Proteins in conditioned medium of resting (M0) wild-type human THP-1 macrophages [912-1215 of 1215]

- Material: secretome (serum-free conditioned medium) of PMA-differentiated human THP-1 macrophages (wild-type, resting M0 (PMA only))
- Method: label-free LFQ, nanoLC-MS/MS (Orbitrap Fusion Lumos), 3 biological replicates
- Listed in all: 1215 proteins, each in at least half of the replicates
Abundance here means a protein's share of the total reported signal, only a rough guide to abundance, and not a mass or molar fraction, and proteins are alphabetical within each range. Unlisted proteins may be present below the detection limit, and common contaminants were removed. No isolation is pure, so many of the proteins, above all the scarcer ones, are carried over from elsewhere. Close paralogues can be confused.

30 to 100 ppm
- AASDHPPT – L-aminoadipate-semialdehyde dehydrogenase-phosphopantetheinyl transferase
- ABCE1 – ATP-binding cassette sub-family E member 1
- ABCF1 – ATP-binding cassette sub-family F member 1
- ACAA2 – 3-ketoacyl-CoA thiolase, mitochondrial
- ACOT1/ACOT2 – Acyl-coenzyme A thioesterase 1
- ADA – Adenosine deaminase
- ADAM9 – Disintegrin and metalloproteinase domain-containing protein 9
- ADI1 – Acireductone dioxygenase
- AGL – Glycogen debranching enzyme
- AGO2/AGO1 – Protein argonaute-2
- AIFM1 – Apoptosis-inducing factor 1, mitochondrial
- ALDH16A1 – Aldehyde dehydrogenase family 16 member A1
- ANXA6 – Annexin A6
- AP1M1 – AP-1 complex subunit mu-1
- AP2B1 – AP-2 complex subunit beta
- APRT – Adenine phosphoribosyltransferase
- ARMT1 – Damage-control phosphatase ARMT1
- ARPC1A – Actin-related protein 2/3 complex subunit 1A
- ASAH1 – Acid ceramidase
- ASL – Argininosuccinate lyase
- ATG7 – Ubiquitin-like modifier-activating enzyme ATG7
- ATP6AP1 – V-type proton ATPase subunit S1
- ATP6V1B2 – V-type proton ATPase subunit B, brain isoform
- ATRN – Attractin
- ATXN10 – Ataxin-10
- BCCIP – BRCA2 and CDKN1A-interacting protein
- BLVRA – Biliverdin reductase A
- BTF3L4 – Transcription factor BTF3 homolog 4
- BUB3 – Mitotic checkpoint protein BUB3
- BZW2 – eIF5-mimic protein 1
- C2 – Complement C2
- CAMK1 – Calcium/calmodulin-dependent protein kinase type 1
- CAPN2 – Calpain-2 catalytic subunit
- CAPNS1 – Calpain small subunit 1
- CCAR2 – Cell cycle and apoptosis regulator protein 2
- CEP170 – Centrosomal protein of 170 kDa
- CHMP4B – Charged multivesicular body protein 4b
- CHORDC1 – Cysteine and histidine-rich domain-containing protein 1
- CIRBP – Cold-inducible RNA-binding protein
- CLTB – Clathrin light chain B
- COPS3 – COP9 signalosome complex subunit 3
- COPS7B – COP9 signalosome complex subunit 7b
- COPS8 – COP9 signalosome complex subunit 8
- CORO7 – Coronin-7
- CPE – Carboxypeptidase E
- CPOX – Oxygen-dependent coproporphyrinogen-III oxidase, mitochondrial
- CRABP1 – Cellular retinoic acid-binding protein 1
- CRYZ – Quinone oxidoreductase
- CUL1 – Cullin-1
- CYB5R2 – NADH-cytochrome b5 reductase 2
- DBN1 – Drebrin
- DBNL – Drebrin-like protein
- DCTN2 – Dynactin subunit 2
- DDX5 – Probable ATP-dependent RNA helicase DDX5
- DENR – Density-regulated protein
- DLD – Dihydrolipoyl dehydrogenase, mitochondrial
- DLST – Dihydrolipoyllysine-residue succinyltransferase component of 2-oxoglutarate dehydrogenase complex, mitochondrial
- DNPEP – Aspartyl aminopeptidase
- DPP9 – Dipeptidyl peptidase 9
- DPY30 – Protein dpy-30 homolog
- DSTN – Destrin
- DYNC2H1 – Cytoplasmic dynein 2 heavy chain 1
- DYNLRB1 – Dynein light chain roadblock-type 1
- ECI1 – Enoyl-CoA delta isomerase 1, mitochondrial
- EIF2B1 – Translation initiation factor eIF2B subunit alpha
- EIF3K – Eukaryotic translation initiation factor 3 subunit K
- ELAVL1 – ELAV-like protein 1
- EML2 – Echinoderm microtubule-associated protein-like 2
- ERO1A – ERO1-like protein alpha
- ERP44 – Endoplasmic reticulum resident protein 44
- F11R – Junctional adhesion molecule A
- FAH – Fumarylacetoacetase
- FARSA – Phenylalanine--tRNA ligase alpha subunit
- FBP1 – Fructose-1,6-bisphosphatase 1
- FEN1 – Flap endonuclease 1
- FN3KRP – Ketosamine-3-kinase
- GFPT1 – Glutamine--fructose-6-phosphate aminotransferase [isomerizing] 1
- GLRX – Glutaredoxin-1
- GMPS – GMP synthase [glutamine-hydrolyzing]
- GNAI2 – Guanine nucleotide-binding protein G(i) subunit alpha-2
- GNB1 – Guanine nucleotide-binding protein G(I)/G(S)/G(T) subunit beta-1
- GORASP2 – Golgi reassembly-stacking protein 2
- GPS1 – COP9 signalosome complex subunit 1
- GRPEL1 – GrpE protein homolog 1, mitochondrial
- GSPT1 – Eukaryotic peptide chain release factor GTP-binding subunit ERF3A
- HDAC1 – Histone deacetylase 1
- HDHD2 – Haloacid dehalogenase-like hydrolase domain-containing protein 2
- HEXIM1 – Protein HEXIM1
- HMGCS1 – Hydroxymethylglutaryl-CoA synthase, cytoplasmic
- HMGN5 – High mobility group nucleosome-binding domain-containing protein 5
- HNMT – Histamine N-methyltransferase
- HNRNPF – Heterogeneous nuclear ribonucleoprotein F
- HPCAL1 – Hippocalcin-like protein 1
- IARS2 – Isoleucine--tRNA ligase, mitochondrial
- ICOSLG – ICOS ligand
- IFI16 – Gamma-interferon-inducible protein 16
- IFI35 – Interferon-induced 35 kDa protein
- INPP5D – Phosphatidylinositol 3,4,5-trisphosphate 5-phosphatase 1
- ITGB1 – Integrin beta-1
- KCNAB2 – Voltage-gated potassium channel subunit beta-2
- KCTD12 – BTB/POZ domain-containing protein KCTD12
- KIF5B – Kinesin-1 heavy chain
- KLC1 – Kinesin light chain 1
- KPNA3 – Importin subunit alpha-4
- KTN1 – Kinectin
- LAMP1 – Lysosome-associated membrane glycoprotein 1
- LARS1 – Leucine--tRNA ligase, cytoplasmic
- LGALS9/LGALS9C/LGALS9B – Galectin-9
- LRRC47 – Leucine-rich repeat-containing protein 47
- LSM7 – U6 snRNA-associated Sm-like protein LSm7
- LYPLA1 – Acyl-protein thioesterase 1
- LYPLAL1 – Lysophospholipase-like protein 1
- MAP1S – Microtubule-associated protein 1S
- MAPK14 – Mitogen-activated protein kinase 14
- MARS1 – Methionine--tRNA ligase, cytoplasmic
- MCTS1 – Malignant T-cell-amplified sequence 1
- ME2 – NAD-dependent malic enzyme, mitochondrial
- MESD – LRP chaperone MESD
- MFGE8 – Lactadherin
- MRC2 – C-type mannose receptor 2
- MTDH – Protein LYRIC
- MVP – Major vault protein
- MX1 – Interferon-induced GTP-binding protein Mx1
- MYCBP – c-Myc-binding protein
- MYO5C – Unconventional myosin-Vc
- NAA10 – N-alpha-acetyltransferase 10
- NAA15 – N-alpha-acetyltransferase 15, NatA auxiliary subunit
- NAE1 – NEDD8-activating enzyme E1 regulatory subunit
- NAGK – N-acetyl-D-glucosamine kinase
- NAPA – Alpha-soluble NSF attachment protein
- NAPRT – Nicotinate phosphoribosyltransferase
- NCF1/NCF1B/NCF1C – Neutrophil cytosol factor 1
- NES – Nestin
- NIF3L1 – NIF3-like protein 1
- NIPSNAP3A – Protein NipSnap homolog 3A
- NIT1 – Deaminated glutathione amidase
- NLN – Neurolysin, mitochondrial
- NOP56 – Nucleolar protein 56
- NOP58 – Nucleolar protein 58
- NT5C – 5'(3')-deoxyribonucleotidase, cytosolic type
- NT5C2 – Cytosolic purine 5'-nucleotidase
- NUDT1 – Oxidized purine nucleoside triphosphate hydrolase
- NUDT21 – Cleavage and polyadenylation specificity factor subunit 5
- NUMA1 – Nuclear mitotic apparatus protein 1
- OSCAR – Osteoclast-associated immunoglobulin-like receptor
- OSTF1 – Osteoclast-stimulating factor 1
- PAFAH1B3 – Platelet-activating factor acetylhydrolase IB subunit alpha1
- PDE6D – Retinal rod rhodopsin-sensitive cGMP 3',5'-cyclic phosphodiesterase subunit delta
- PEA15 – Astrocytic phosphoprotein PEA-15
- PGM3 – Phosphoacetylglucosamine mutase
- PGP – Glycerol-3-phosphate phosphatase
- PIN1 – Peptidyl-prolyl cis-trans isomerase NIMA-interacting 1
- PNN – Pinin
- PPA2 – Inorganic pyrophosphatase 2, mitochondrial
- PPIE – Peptidyl-prolyl cis-trans isomerase E
- PPM1F – Protein phosphatase 1F
- PPM1G – Protein phosphatase 1G
- PPP1CB – Serine/threonine-protein phosphatase PP1-beta catalytic subunit
- PPP1R18 – Phostensin
- PPP1R2/PPP1R2B – Protein phosphatase inhibitor 2
- PPP3CA – Protein phosphatase 3 catalytic subunit alpha
- PPP4C – Serine/threonine-protein phosphatase 4 catalytic subunit
- PPP4R2 – Serine/threonine-protein phosphatase 4 regulatory subunit 2
- PPP5C – Serine/threonine-protein phosphatase 5
- PRCP – Lysosomal Pro-X carboxypeptidase
- PRKAR2A – cAMP-dependent protein kinase type II-alpha regulatory subunit
- PRPS1 – Ribose-phosphate pyrophosphokinase 1
- PRRC2C – Protein PRRC2C
- PSMC1 – 26S proteasome regulatory subunit 4
- PSMD10 – 26S proteasome non-ATPase regulatory subunit 10
- PSMD14 – 26S proteasome non-ATPase regulatory subunit 14
- PSMD4 – 26S proteasome non-ATPase regulatory subunit 4
- PSMD5 – 26S proteasome non-ATPase regulatory subunit 5
- PSMD8 – 26S proteasome non-ATPase regulatory subunit 8
- PSMD9 – 26S proteasome non-ATPase regulatory subunit 9
- PTPN12 – Tyrosine-protein phosphatase non-receptor type 12
- PURB – Transcriptional regulator protein Pur-beta
- RALY – RNA-binding protein Raly
- RANBP3 – Ran-binding protein 3
- RAP1GDS1 – Rap1 GTPase-GDP dissociation stimulator 1
- RCC1 – Regulator of chromosome condensation
- RCN1 – Reticulocalbin-1
- RCSD1 – CapZ-interacting protein
- RDX – Radixin
- RECQL – ATP-dependent DNA helicase Q1
- RPL18A – Large ribosomal subunit protein eL20
- RPRD1B – Regulation of nuclear pre-mRNA domain-containing protein 1B
- RPS10/RPS10P5 – Small ribosomal subunit protein eS10
- RPS23 – Small ribosomal subunit protein uS12
- RSU1 – Ras suppressor protein 1
- RTCA – RNA 3'-terminal phosphate cyclase
- SASH3 – SAM and SH3 domain-containing protein 3
- SCPEP1 – Retinoid-inducible serine carboxypeptidase
- SEC23B – Protein transport protein Sec23B
- SEPHS1 – Selenide, water dikinase 1
- SEPTIN11 – Septin-11
- SGTA – Small glutamine-rich tetratricopeptide repeat-containing protein alpha
- SLTM – SAFB-like transcription modulator
- SMS – Spermine synthase
- SNRNP70 – U1 small nuclear ribonucleoprotein 70 kDa
- SNRPB2 – U2 small nuclear ribonucleoprotein B''
- SNX2 – Sorting nexin-2
- SQSTM1 – Sequestosome-1
- SRRT – Serrate RNA effector molecule homolog
- SRSF3 – Serine/arginine-rich splicing factor 3
- SSBP1 – Single-stranded DNA-binding protein, mitochondrial
- STK10 – Serine/threonine-protein kinase 10
- STX7 – Syntaxin-7
- SUGT1 – Protein SGT1 homolog
- SUMF2 – Inactive C-alpha-formylglycine-generating enzyme 2
- TCEA1 – Transcription elongation factor A protein 1
- TCOF1 – Treacle protein
- THUMPD1 – THUMP domain-containing protein 1
- TMOD3 – Tropomodulin-3
- TNFAIP8 – Tumor necrosis factor alpha-induced protein 8
- TNPO3 – Transportin-3
- TP53BP1 – TP53-binding protein 1
- TP53I3 – Quinone oxidoreductase PIG3
- TPM2 – Tropomyosin beta chain
- TWF1 – Twinfilin-1
- TXNDC5 – Thioredoxin domain-containing protein 5
- UBA3 – NEDD8-activating enzyme E1 catalytic subunit
- UBE2M – NEDD8-conjugating enzyme Ubc12
- UGGT1 – UDP-glucose:glycoprotein glucosyltransferase 1
- USP15 – Ubiquitin carboxyl-terminal hydrolase 15
- VPS25 – Vacuolar protein-sorting-associated protein 25
- VPS26A – Vacuolar protein sorting-associated protein 26A
- WDR77 – Methylosome protein WDR77
- XRN2 – 5'-3' exoribonuclease 2
- ZNF207 – BUB3-interacting and GLEBS motif-containing protein ZNF207

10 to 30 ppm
- ACBD3 – Golgi resident protein GCP60
- ADNP – Activity-dependent neuroprotector homeobox protein
- ADRM1 – Proteasomal ubiquitin receptor ADRM1
- AK1 – Adenylate kinase isoenzyme 1
- AMPD2 – AMP deaminase 2
- AMPD3 – AMP deaminase 3
- AP2A1 – AP-2 complex subunit alpha-1
- ARHGAP18 – Rho GTPase-activating protein 18
- ASNS – Asparagine synthetase [glutamine-hydrolyzing]
- ATG3 – Ubiquitin-like-conjugating enzyme ATG3
- ATP6V1E1/ATP6V1E2 – V-type proton ATPase subunit E 1
- CAD – Multifunctional protein CAD
- CCDC124 – Coiled-coil domain-containing protein 124
- CCDC43 – Coiled-coil domain-containing protein 43
- CDKN2C – Cyclin-dependent kinase 4 inhibitor C
- CHCHD4 – Mitochondrial intermembrane space import and assembly protein 40
- CHD4 – Chromodomain-helicase-DNA-binding protein 4
- CPNE1 – Copine-1
- CSNK2A1/CSNK2A3 – Casein kinase II subunit alpha
- CSNK2B – Casein kinase II subunit beta
- CUL2 – Cullin-2
- CUL3 – Cullin-3
- CUL4A – Cullin-4A
- DDX3X – ATP-dependent RNA helicase DDX3X
- DIAPH1 – Protein diaphanous homolog 1
- DNM1L – Dynamin-1-like protein
- DOCK10 – Dedicator of cytokinesis protein 10
- DYNC1LI1 – Cytoplasmic dynein 1 light intermediate chain 1
- ECPAS – Proteasome adapter and scaffold protein ECM29
- EXOSC4 – Exosome complex component RRP41
- GALNS – N-acetylgalactosamine-6-sulfatase
- GCLC – Glutamate--cysteine ligase catalytic subunit
- GPSM3 – G-protein-signaling modulator 3
- HMBS – Porphobilinogen deaminase
- HYI – Putative hydroxypyruvate isomerase
- IPO4 – Importin-4
- ITPA – Inosine triphosphate pyrophosphatase
- LONP1 – Lon protease homolog, mitochondrial
- LUC7L3 – Luc7-like protein 3
- MAVS – Mitochondrial antiviral-signaling protein
- MCM4 – DNA replication licensing factor MCM4
- MCM7 – DNA replication licensing factor MCM7
- MEMO1 – Protein MEMO1
- MICAL1 – [F-actin]-monooxygenase MICAL1
- NAXD – ATP-dependent (S)-NAD(P)H-hydrate dehydratase
- NID1 – Nidogen-1
- NISCH – Nischarin
- NOTCH1 – Neurogenic locus notch homolog protein 1
- OCIAD1 – OCIA domain-containing protein 1
- OXSR1 – Serine/threonine-protein kinase OSR1
- PABPC4 – Polyadenylate-binding protein 4
- PITHD1 – PITH domain-containing protein 1
- PRKDC – DNA-dependent protein kinase catalytic subunit
- PTPRC – Receptor-type tyrosine-protein phosphatase C
- RANGAP1 – Ran GTPase-activating protein 1
- RTCB – RNA-splicing ligase RtcB homolog
- RTRAF – RNA transcription, translation and transport factor protein
- SEMA4A – Semaphorin-4A
- SERPINE2 – Glia-derived nexin
- SF1 – Splicing factor 1
- SLC16A3 – Monocarboxylate transporter 4
- SPAG9 – C-Jun-amino-terminal kinase-interacting protein 4
- TOM1 – Target of Myb1 membrane trafficking protein
- TRIM25 – E3 ubiquitin/ISG15 ligase TRIM25
- UBAP2L – Ubiquitin-associated protein 2-like
- UBE2L6 – Ubiquitin/ISG15-conjugating enzyme E2 L6
- UBLCP1 – Ubiquitin-like domain-containing CTD phosphatase 1
- USP7 – Ubiquitin carboxyl-terminal hydrolase 7
- WIPF1 – WAS/WASL-interacting protein family member 1
- XPO7 – Exportin-7
- XYLT1 – Xylosyltransferase 1

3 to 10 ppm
- ACO1 – Cytoplasmic aconitate hydratase
- DHPS – Deoxyhypusine synthase

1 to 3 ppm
- SERPING1 – Plasma protease C1 inhibitor